Ubiquitin-conjugating enzyme E2 25 (ubc-25) in Caenorhabditis elegans

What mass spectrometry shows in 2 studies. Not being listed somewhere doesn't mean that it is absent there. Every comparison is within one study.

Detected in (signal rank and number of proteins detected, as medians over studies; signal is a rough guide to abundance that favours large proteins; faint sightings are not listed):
• young adult	rank 2700 of 5400 (1 study)
• whole animal	rank 3600 of 6000 (1 study)

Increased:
• 1-day-old adult Caenorhabditis elegans sek-1 mutant worms; cisplatin (300 ug/ml, 6 h) vs untreated, in sek-1 mutants: 1.3-fold (n=4)